Title: MPK5, Mitogen-activated protein kinase 5, Oryza sativa [Q10N20]

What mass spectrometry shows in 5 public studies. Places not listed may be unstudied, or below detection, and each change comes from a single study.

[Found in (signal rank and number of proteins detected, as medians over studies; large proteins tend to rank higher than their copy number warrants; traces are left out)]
leaf (Oryza sativa with Magnaporthe oryzae): no. 1000 of 2300 (1 study)
leaf: no. 2700 of 6800 (4 studies, 2100 to 3300)
seedling: no. 2200 of 4200 (1 study)

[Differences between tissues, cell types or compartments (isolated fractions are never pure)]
seed vs leaf [Oryza sativa]: 2.9× lower (n=3)